## PP_3212 – Rieske 2Fe-2S family protein, Pseudomonas putida

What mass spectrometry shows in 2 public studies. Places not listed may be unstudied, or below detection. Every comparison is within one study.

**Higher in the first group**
  CRISPRi of PP_0812, PP_4189 vs control strain, in Pseudomonas putida KT2440 isoprenol-producing CRISPRi strains: 2.5x (n=3)
  CRISPRi of PP_0813, PP_0814, PP_1769 vs control strain, in Pseudomonas putida KT2440 isoprenol-producing CRISPRi strains: 3.2x (n=3)
  CRISPRi PP_0813+PP_0814+PP_0815 vs control strain, in Pseudomonas putida KT2440 CRISPRi strains engineered for isoprenol production: 3.4x (n=3)

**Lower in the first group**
  50 uM PQQ vs DMSO, start-phase culture, in Pseudomonas putida KT2440 cells: 1.9x (n=4)